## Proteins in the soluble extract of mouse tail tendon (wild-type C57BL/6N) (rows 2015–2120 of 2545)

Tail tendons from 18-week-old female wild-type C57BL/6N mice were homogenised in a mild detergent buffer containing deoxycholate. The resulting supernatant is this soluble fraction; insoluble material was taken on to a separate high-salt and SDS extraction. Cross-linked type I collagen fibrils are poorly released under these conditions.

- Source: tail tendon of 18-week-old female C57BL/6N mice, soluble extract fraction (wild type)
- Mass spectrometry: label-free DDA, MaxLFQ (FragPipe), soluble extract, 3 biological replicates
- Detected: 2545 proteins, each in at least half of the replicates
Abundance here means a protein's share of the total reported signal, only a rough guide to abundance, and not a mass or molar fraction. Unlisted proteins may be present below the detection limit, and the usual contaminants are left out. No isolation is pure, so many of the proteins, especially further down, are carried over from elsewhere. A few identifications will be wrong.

Hars1 (Histidine--tRNA ligase, cytoplasmic): 26 ppm, detected in 2 of 3, known location: cytoplasm; Ccar1 (Cell division cycle and apoptosis regulator protein 1): 26 ppm, known location: cytoplasm and perinuclear region; Nsdhl (Sterol-4-alpha-carboxylate 3-dehydrogenase, decarboxylating): 26 ppm, detected in 2 of 3, known location: endoplasmic reticulum and lipid droplet; Atp6v1e1 (V-type proton ATPase subunit E 1): 26 ppm, known location: apical cell membrane and cytoplasmic vesicle; Gcdh (Glutaryl-CoA dehydrogenase, mitochondrial): 26 ppm, detected in 2 of 3, known location: mitochondrion; Cul1 (Cullin-1): 26 ppm; Add2 (Beta-adducin): 26 ppm, detected in 2 of 3, known location: cytoplasm and cytoskeleton; Polr2b (DNA-directed RNA polymerase II subunit RPB2): 26 ppm, known location: nucleus; Fam162a (Protein FAM162A): 26 ppm, detected in 2 of 3, known location: mitochondrion; Ltbp1 (Latent-transforming growth factor beta-binding protein 1): 26 ppm, detected in 2 of 3, known location: secreted and extracellular space; Nfib (Nuclear factor 1 B-type): 26 ppm, detected in 2 of 3, known location: nucleus; Daam2 (Disheveled-associated activator of morphogenesis 2): 26 ppm.
Erbin (Erbin): 26 ppm, known location: cell junction and hemidesmosome; Fam98a (Protein FAM98A): 26 ppm, detected in 2 of 3; Alcam (CD166 antigen): 26 ppm, detected in 2 of 3, known location: cell membrane and cell projection; Nes (Nestin): 26 ppm, detected in 2 of 3; Mapre2 (Microtubule-associated protein RP/EB family member 2): 25 ppm, known location: cytoplasm and cytoskeleton; Ttc39b (Tetratricopeptide repeat protein 39B): 25 ppm; Ptrh2 (Peptidyl-tRNA hydrolase 2, mitochondrial): 25 ppm, known location: mitochondrion; Derl1 (Derlin-1): 25 ppm, detected in 2 of 3, known location: endoplasmic reticulum; Fnta (Protein farnesyltransferase/geranylgeranyltransferase type-1 subunit alpha): 25 ppm; Rtn1 (Reticulon-1): 25 ppm, detected in 2 of 3, known location: endoplasmic reticulum and Golgi; Serpina6 (Corticosteroid-binding globulin): 25 ppm, detected in 2 of 3, known location: secreted; Prkcd (Protein kinase C delta type): 25 ppm, known location: cytoplasm and perinuclear region.
Marchf5 (E3 ubiquitin-protein ligase MARCHF5): 25 ppm, detected in 2 of 3, known location: mitochondrion and endoplasmic reticulum; Bak1 (Bcl-2 homologous antagonist/killer): 25 ppm, detected in 2 of 3, known location: mitochondrion; Itm2c (Integral membrane protein 2C): 25 ppm, known location: lysosome and cell membrane; Cacybp (Calcyclin-binding protein): 25 ppm, known location: nucleus and cytoplasm; Selenos (Selenoprotein S): 25 ppm, detected in 2 of 3, known location: endoplasmic reticulum and cytoplasm; Ptcd3 (Small ribosomal subunit protein mS39): 25 ppm, known location: mitochondrion; Pdlim4 (PDZ and LIM domain protein 4): 25 ppm, known location: cytoplasm and cytoskeleton; Ppp3r1 (Calcineurin subunit B type 1): 25 ppm, detected in 2 of 3, known location: cytoplasm and cytosol; RtcA (RNA 3'-terminal phosphate cyclase): 25 ppm, known location: nucleus and nucleoplasm; Cpq (Carboxypeptidase Q): 25 ppm, known location: endoplasmic reticulum and Golgi; Ddx21 (Nucleolar RNA helicase 2): 25 ppm, detected in 2 of 3, known location: nucleus and nucleolus; Zw10 (Centromere/kinetochore protein zw10 homolog): 25 ppm, known location: cytoplasm and endoplasmic reticulum.
Tbc1d8b (TBC1 domain family member 8B): 25 ppm, known location: cytoplasm and cytosol; Ecpas (Proteasome adapter and scaffold protein ECM29): 25 ppm, known location: endoplasmic reticulum and endosome; Itgb2 (Integrin beta-2): 25 ppm, known location: cell membrane and membrane raft; Pi4ka (Phosphatidylinositol 4-kinase alpha): 25 ppm, detected in 2 of 3, known location: cytoplasm and cell membrane; Ddx19a (ATP-dependent RNA helicase DDX19A): 25 ppm, known location: cytoplasm and nucleus; Wdr5 (WD repeat-containing protein 5): 25 ppm, detected in 2 of 3, known location: nucleus; Islr (Immunoglobulin superfamily containing leucine-rich repeat protein): 25 ppm, known location: secreted; Anxa3 (Annexin A3): 25 ppm; Grb2 (Growth factor receptor-bound protein 2): 24 ppm, detected in 2 of 3, known location: nucleus and cytoplasm; F11r (Junctional adhesion molecule A): 24 ppm, detected in 2 of 3, known location: cell junction and tight junction; Banf1 (Barrier-to-autointegration factor): 24 ppm, known location: nucleus and chromosome; Arhgef6 (Rho guanine nucleotide exchange factor 6): 24 ppm, known location: cell projection and lamellipodium.
Ccdc90b (Coiled-coil domain-containing protein 90B, mitochondrial): 24 ppm, detected in 2 of 3, known location: mitochondrion; Fubp3 (Far upstream element (FUSE) binding protein 3): 24 ppm; Stam2 (Signal transducing adapter molecule 2): 24 ppm, known location: cytoplasm and early endosome membrane; Hspa12b (Heat shock 70 kDa protein 12B): 24 ppm; Eml1 (Echinoderm microtubule-associated protein-like 1): 24 ppm, detected in 2 of 3, known location: cytoplasm and perinuclear region; Ppt1 (Palmitoyl-protein thioesterase 1): 24 ppm, detected in 2 of 3, known location: lysosome and secreted; G6pdx (Glucose-6-phosphate 1-dehydrogenase X): 24 ppm, detected in 2 of 3, known location: cytoplasm and cytosol; Arhgef40 (Rho guanine nucleotide exchange factor 40): 24 ppm, detected in 2 of 3, known location: cytoplasm; Trim16 (Tripartite motif-containing protein 16): 24 ppm, known location: cytoplasm; Cers2 (Ceramide synthase 2): 24 ppm, detected in 2 of 3, known location: endoplasmic reticulum; Vps35l (VPS35 endosomal protein-sorting factor-like): 24 ppm, known location: membrane and endosome; Slmap (Sarcolemmal membrane-associated protein): 24 ppm, detected in 2 of 3, known location: cell membrane and sarcolemma.
Hnrnph2 (Heterogeneous nuclear ribonucleoprotein H2): 24 ppm, known location: nucleus and nucleoplasm; Rusf1 (RUS family member 1): 24 ppm, known location: membrane; Slc35b2 (Adenosine 3'-phospho 5'-phosphosulfate transporter 1): 24 ppm, detected in 2 of 3, known location: Golgi; Golga5 (Golgin subfamily A member 5): 23 ppm, detected in 2 of 3, known location: Golgi; Rbmx (RNA-binding motif protein, X chromosome): 23 ppm, detected in 2 of 3, known location: nucleus; Hnrnpr (Heterogeneous nuclear ribonucleoprotein R): 23 ppm; Rnps1 (RNA-binding protein with serine-rich domain 1): 23 ppm, detected in 2 of 3, known location: nucleus and cytoplasm; Ptpn1 (Tyrosine-protein phosphatase non-receptor type 1): 23 ppm, known location: endoplasmic reticulum; Tmem263 (Transmembrane protein 263): 23 ppm, known location: membrane; Rbm39 (RNA-binding protein 39): 23 ppm, known location: nucleus; Tuba8 (Tubulin alpha-8 chain): 23 ppm, detected in 2 of 3, known location: cytoplasm and cytoskeleton; Actr1b (Beta-centractin): 23 ppm, detected in 2 of 3, known location: cytoplasm and cytoskeleton.
Vamp8 (Vesicle-associated membrane protein 8): 23 ppm, detected in 2 of 3, known location: lysosome and late endosome membrane; Bet1l (BET1-like protein): 23 ppm, detected in 2 of 3, known location: Golgi; Prmt5 (Protein arginine N-methyltransferase 5): 23 ppm; Acot2 (Acyl-coenzyme A thioesterase 2, mitochondrial): 23 ppm, detected in 2 of 3, known location: mitochondrion; Atp6v1d (V-type proton ATPase subunit D): 23 ppm, detected in 2 of 3, known location: membrane and cytoplasmic vesicle; Cd163 (Scavenger receptor cysteine-rich type 1 protein M130): 23 ppm, detected in 2 of 3, known location: secreted and cell membrane; Dnajc11 (DnaJ homolog subfamily C member 11): 23 ppm, detected in 2 of 3, known location: mitochondrion; Crmp1 (Dihydropyrimidinase-related protein 1): 23 ppm, detected in 2 of 3, known location: cytoplasm and cytoskeleton; Stub1 (E3 ubiquitin-protein ligase CHIP): 23 ppm, known location: cytoplasm and nucleus; Ppm1a (Protein phosphatase 1A): 23 ppm, known location: nucleus and cytoplasm; Ephb3 (Ephrin type-B receptor 3): 23 ppm, known location: cell membrane and cell projection; Ndufb1 (NADH dehydrogenase [ubiquinone] 1 beta subcomplex subunit 1): 23 ppm, known location: mitochondrion.
Snu13 (NHP2-like protein 1): 23 ppm, detected in 2 of 3, known location: nucleus and nucleolus; Cdh11 (Cadherin-11): 23 ppm, detected in 2 of 3, known location: cell membrane; Hsd17b7 (3-keto-steroid reductase/17-beta-hydroxysteroid dehydrogenase 7): 23 ppm, known location: endoplasmic reticulum; Gpd1l (Glycerol-3-phosphate dehydrogenase 1-like protein): 22 ppm, detected in 2 of 3, known location: cytoplasm; Yipf4 (Protein YIPF4): 22 ppm, detected in 2 of 3, known location: Golgi; Prkra (Interferon-inducible double-stranded RNA-dependent protein kinase activator A): 22 ppm, known location: cytoplasm and perinuclear region; Wls (Protein wntless homolog): 22 ppm, known location: Golgi and cytoplasmic vesicle membrane; Txnl1 (Thioredoxin-like protein 1): 22 ppm, detected in 2 of 3, known location: cytoplasm and nucleus; Gphn (Gephyrin): 22 ppm, known location: postsynaptic cell membrane and cell membrane; Atp6v0d1 (V-type proton ATPase subunit d 1): 22 ppm, detected in 2 of 3, known location: membrane and lysosome; Slc12a2 (Solute carrier family 12 member 2): 22 ppm, detected in 2 of 3, known location: basolateral cell membrane; Tubal3 (Tubulin alpha chain-like 3): 22 ppm, known location: cytoplasm and cytoskeleton.
Fat4 (Protocadherin Fat 4): 22 ppm, known location: membrane; Sts (Steryl-sulfatase): 22 ppm, known location: microsome membrane and endoplasmic reticulum; Ppid (Peptidyl-prolyl cis-trans isomerase D): 22 ppm, known location: cytoplasm and nucleus; Zfp185 (Zinc finger protein 185): 22 ppm; Kif2a (Kinesin-like protein KIF2A): 22 ppm, known location: cytoplasm and cytoskeleton; Tpd52 (Tumor protein D52): 22 ppm, detected in 2 of 3; Pds5b (Sister chromatid cohesion protein PDS5 homolog B): 22 ppm, detected in 2 of 3, known location: nucleus; Emc8 (ER membrane protein complex subunit 8): 22 ppm, detected in 2 of 3, known location: endoplasmic reticulum; Sh3glb2 (Endophilin-B2): 22 ppm, detected in 2 of 3, known location: cytoplasm; Nudt16 (U8 snoRNA-decapping enzyme): 22 ppm, known location: nucleus and nucleolus.